ZNF652 (Zinc finger protein 652), Homo sapiens

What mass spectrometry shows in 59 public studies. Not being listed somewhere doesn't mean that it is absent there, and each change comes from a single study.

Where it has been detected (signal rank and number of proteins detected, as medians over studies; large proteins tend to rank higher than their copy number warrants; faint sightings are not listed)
blastocyst [#3300 of 5800 (1 study)]
Merkel cell carcinoma xenograft tumor (Homo sapiens with Mus musculus) [#4500 of 11000 (1 study)]
iPSC-derived retinal pigment epithelium [#4200 of 7600 (1 study)]
D283 Med cells [#5000 of 9600 (1 study)]
Huh7 cells [#5200 of 10000 (2 studies, 3400 to 7100)]
MCF7 cells [#4900 of 8200 (2 studies, 4500 to 5200)]
skin tumor [#4500 of 6500 (1 study)]
Caco-2 cells [#4800 of 7100 (2 studies, 4500 to 5100)]
Flp-In T-REx 293 cells [#5200 of 8300 (1 study)]
Calu-3 cells [#4900 of 7400 (1 study)]
VCaP cells [#4900 of 7100 (1 study)]
NCI-H929 cells [#5400 of 8500 (1 study)]
SEM cells [#5300 of 8100 (1 study)]
Caco-2 cells (Homo sapiens with Severe acute respiratory syndrome coronavirus 2) [#5100 of 7400 (1 study)]
iPSC-derived neuronal cells [#5200 of 7600 (1 study)]
MM.1S cells [#5400 of 8300 (1 study)]
iPSC-derived neural cells [#5400 of 8300 (1 study)]
BT-20 cells [#5600 of 8100 (1 study)]
HCT116 cells [#6600 of 11000 (1 study)]
A549 cells (Homo sapiens with Influenza A virus) [#6000 of 8600 (1 study)]
HEK293 cells [#6500 of 9800 (2 studies, 5700 to 7300)]
SH-SY5Y cells [#6500 of 9400 (2 studies, 6300 to 6600)]
iPSC-derived cardiomyocytes [#7400 of 11000 (1 study)]

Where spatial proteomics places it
high-density nucleosol, including ribosome [HCC827 cells, MCF7 cells, NCI-H322 cells, U251 cells]
nucleus [NCI-H1975 cells, NCI-H727 cells, HEK293 cells, iNeurons]

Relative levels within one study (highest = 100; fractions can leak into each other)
MCF7 cells 100, LCC2 cells 68, HCC1569 cells 68, HCC70 cells 61, down to BT-549 cells 33
HCC1419 cells 100, MCF7 cells 28, HCC1143 cells 25, BT-20 cells 23, down to MDA-MB-157 cells 14
TALL-104 cells 100, MHH-CALL-4 cells 94, COG-LL-394h cells 93, COG-LL-355h cells 90, down to COG-LL-356h cells 37
fractions of neural stem cells: nucleus 100, whole 36, cytosol 26

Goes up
human ASC/TERT1 adipose-derived mesenchymal stem cells carrying an empty vector | osteogenic induction for 14 days vs growth medium (day 0), mock control cells | quantified only in mock day 14 (n=3)
human neural stem cells differentiated in culture for 14 days vs human neural stem cells in culture | 14 days of differentiation (PBS) vs undifferentiated | 2.2× (n=3)
embryoid bodies differentiated from human HS980 embryonic stem cells vs human HS980 embryonic stem cells | embryoid body differentiation vs undifferentiated stem cells | 1.3× (n=3)
H9 human embryonic stem cells differentiating into induced neurons by NGN2 induction | day 8 vs day 0 of neuronal differentiation | 1.5× (n=2)
human Ff-I01 iPSCs differentiated into hepatocyte-like cells in 2D culture | day 11 of differentiation vs day 0 iPSCs | 2.1× (n=3)
human MM1.S multiple myeloma cells | dexamethasone plus spironolactone 10 µM vs solvent control | 1.7× (n=4)
human MM.1S multiple myeloma cells | E14 (1 µM, 18 h) vs DMSO | 1.7× (n=4)
human PANC-1 pancreatic cancer cells | RMC-7977 (24 h) vs DMSO | 2.2× (n=3)
human PANC-1 pancreatic cancer cells | RMC-7977 (168 h) vs DMSO | 2.9× (n=3)
human SH-SY5Y neuroblastoma cells | differentiation for 10 days vs undifferentiated, wild type | 1.8× (n=3)
human naive pluripotent stem cells differentiated in 2D culture toward trophectoderm | 2% DMSO vs N2B27 medium without DMSO | 1.7×

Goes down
primary B cells isolated from human peripheral blood and cultured | EBV infection (2 days) vs uninfected | 2× (n=3)
primary B cells isolated from human peripheral blood and cultured | EBV infection (4 days) vs uninfected | 5.8× (n=3)
primary B cells isolated from human peripheral blood and cultured | EBV infection (7 days) vs uninfected | 6.7× (n=3)
primary B cells isolated from human peripheral blood and cultured | EBV infection (14 days) vs uninfected | 3.6× (n=3)
primary B cells isolated from human peripheral blood and cultured | EBV infection (28 days) vs uninfected | 5× (n=3)
human HEK293T cells | MG132 vs DMSO in cysteine-free medium | 1.7× (n=4)
human NCI-H929 multiple myeloma cells | KANSL2 overexpression vs empty-vector control | 1.5× (n=4)
human PaTu-8902 pancreatic cancer cells | 5 uM brequinar (7 days) vs DMSO | 1.5× (n=3)

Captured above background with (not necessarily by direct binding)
RNA pull-downs from nuclear extract of human cultured cells | AMANZI G RNA pull-down vs sense control RNA pull-down | 2.3× (n=3)
His6-tagged bait pull-downs on m-IMAC columns from human MCF-7 cell lysate | His6-Max pull-down vs His6-GFP control pull-down | 3.6× (n=3, technical repeats)

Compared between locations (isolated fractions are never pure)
Homo sapiens CD4+ T cells | nucleus vs cytosol, resting cells | 6.4× higher (n=3)
human neural stem cells | nucleus vs whole cell input | 2.7× higher (n=4)
human neural stem cells | nucleus vs cytosol | 3.7× higher (n=4)

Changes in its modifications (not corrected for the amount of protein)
K184 acetylation (Q9Y2D9): human HAP1 cells | MS-275 (3 µM, 24 h) vs untreated | 1.3× higher (n=3)
K599 acetylation (Q9Y2D9): human HAP1 cells | HDAC3 knockout with catalytically inactive HDAC3 vs wild type | 1.8× higher (n=3)
S100 and/or T103 phosphorylation (Q9Y2D9): human BL-2 Burkitt lymphoma cells | 30 min anti-IgM stimulation vs unstimulated, both with DMSO solvent | 1.4× lower (n=2)
S139 phosphorylation (Q9Y2D9): human PANC-1 pancreatic carcinoma cells | vvDD-IL2 vaccinia virus infection vs mock | 1.4× higher (n=4)
S197 phosphorylation (Q9Y2D9): human BT-474 cells | 10% serum (10 min) vs untreated | 8.1× higher (n=4)
S197 phosphorylation (Q9Y2D9): human cardiac myocytes (HCM) in culture | 10% serum (10 min) vs untreated | 4.6× higher (n=4)
S197 phosphorylation (Q9Y2D9): human DLD-1 cells | 10% serum (10 min) vs untreated | 4.6× higher (n=4)
S197 phosphorylation (Q9Y2D9): human HaCaT cells | 10% serum (10 min) vs untreated | 10× higher (n=4)
S197 phosphorylation (Q9Y2D9): human MIA PaCa-2 cells | 10% serum (10 min) vs untreated | 2.4× higher (n=4)
S197 phosphorylation (Q9Y2D9): human ML-1 cells | 10% serum (10 min) vs untreated | 2.7× higher (n=4)
S204 phosphorylation (Q9Y2D9): human BL-2 Burkitt lymphoma cells | 30 min anti-IgM stimulation vs unstimulated, both with DMSO solvent | 1.5× lower (n=2)
S204 phosphorylation (Q9Y2D9): human HCT116 cells | Salmonella infection (30 min) vs uninfected | 1.7× lower (n=3)
S204 phosphorylation (Q9Y2D9): human MIA PaCa-2 pancreatic cancer cells | MRTX1257 (24 h) vs DMSO | 1.6× lower (n=4)
S204 phosphorylation (Q9Y2D9): human OE19 oesophageal adenocarcinoma cells | lapatinib (24 h) vs DMSO | 2.7× higher (n=3)
S204 phosphorylation (Q9Y2D9): human OVCAR5 ovarian cancer cells | cisplatin for 24 h vs untreated, V5-CT45 cells | 1.9× lower (n=4)
S204 phosphorylation (Q9Y2D9): human RPE1 epithelial cells | DYRK1B-SFB overexpression (doxycycline, 36 h) vs DYRK1B control line | 1.7× higher (n=2)
S204 phosphorylation (Q9Y2D9): human RPE-1 retinal pigment epithelial cells | DYRK1A(WT)-SFB overexpression vs parental | 1.9× higher (n=4)
S204 phosphorylation (Q9Y2D9): human RPE-1 retinal pigment epithelial cells | kinase-dead DYRK1A(K188R)-SFB vs wild-type DYRK1A-SFB overexpression | 1.9× lower (n=4)
S216 phosphorylation (Q9Y2D9): human BL-2 Burkitt lymphoma cells | 30 min anti-IgM stimulation vs unstimulated, both with DMSO solvent | 1.9× higher (n=2)
S216 phosphorylation (Q9Y2D9): human PANC-1 pancreatic carcinoma cells | vvDD-IL2 vaccinia virus infection vs mock | 1.7× higher (n=4)
S380 phosphorylation (Q9Y2D9): human OVCAR5 ovarian cancer cells | cisplatin for 24 h vs untreated, V5-CT45 cells | 3.9× lower (n=4)
S380 phosphorylation (Q9Y2D9): human SW-480 colorectal adenocarcinoma cells | LB-100 (4 µM, 12 h) vs untreated | 3.2× higher (n=4)
S57 phosphorylation (Q9Y2D9): human BL-2 Burkitt lymphoma cells | 30 min anti-IgM stimulation vs unstimulated, both with DMSO solvent | 1.6× lower (n=2)
S88 phosphorylation (Q9Y2D9): human BT-474 cells | 10% serum (10 min) vs untreated | 14× higher (n=4)
S88 phosphorylation (Q9Y2D9): human skin-derived mast cells cultured from skin | SCF (8 min) vs untreated | quantified only in SCF 8 min (n=3)
S88 phosphorylation (Q9Y2D9): human skin-derived mast cells cultured from skin | SCF (30 min) vs untreated | quantified only in SCF 30 min (n=3)
S88 phosphorylation (Q9Y2D9): human skin-derived mast cells cultured from foreskin tissue | SCF (8 min) vs untreated | quantified only in SCF 8 min (n=3)
S88 phosphorylation (Q9Y2D9): human skin-derived mast cells cultured from foreskin tissue | SCF (30 min) vs untreated | quantified only in SCF 30 min (n=3)